Pseudomonas aeruginosa PA2063 (DUF2235 domain-containing protein)

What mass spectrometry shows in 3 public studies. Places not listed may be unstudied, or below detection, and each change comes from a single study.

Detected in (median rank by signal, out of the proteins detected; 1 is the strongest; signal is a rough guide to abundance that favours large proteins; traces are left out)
• cultured cells | #1800 of 3000 (2 studies, 1700 to 2000)
• cultured cells (Pseudomonas aeruginosa with Pseudomonas phage phiKZ) | #2100 of 3300 (1 study)

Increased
• Pseudomonas aeruginosa clinical isolate LESB58 grown in cation-adjusted Mueller-Hinton broth; carbenicillin (4 h) vs untreated 4 h control: 1.9-fold (n=4)